## Oryctolagus cuniculus UMOD – Uromodulin

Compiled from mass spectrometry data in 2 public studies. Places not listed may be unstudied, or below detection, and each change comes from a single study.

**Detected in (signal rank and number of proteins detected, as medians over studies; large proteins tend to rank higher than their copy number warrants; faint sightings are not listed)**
  seminal plasma | rank 90 of 390 (1 study)

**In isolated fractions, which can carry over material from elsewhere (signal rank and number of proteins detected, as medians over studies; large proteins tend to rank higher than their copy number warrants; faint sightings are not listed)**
  sperm, membranes | rank 89 of 680 (1 study)

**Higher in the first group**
  serum of New Zealand rabbits depleted of albumin and IgG; 6 weeks after Schistosoma japonicum infection vs before infection: 2.8x (n=3, technical repeats)